HexCer with a 20:0 acyl chain

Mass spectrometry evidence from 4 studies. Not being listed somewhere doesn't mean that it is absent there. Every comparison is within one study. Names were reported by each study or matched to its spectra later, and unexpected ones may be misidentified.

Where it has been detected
blood plasma (Homo sapiens)  1 study
epididymal adipose tissue (Mus musculus)  1 study
cerebral cortex (Mus musculus)  1 study
liver (Mus musculus)  1 study
skeletal muscle (Mus musculus)  1 study
entorhinal cortex (Mus musculus)  1 study
primary visual cortex (Mus musculus)  1 study

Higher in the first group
cerebral cortex of male C57BL/6J mice; aged (112 weeks) vs young (8 weeks): 3.3-fold (n=5)
liver of male C57BL/6J mice; aged (112 weeks) vs young (8 weeks): 1.6-fold (n=5)
femoral muscle of male C57BL/6J mice; aged (112 weeks) vs young (8 weeks): 3.2-fold (n=5)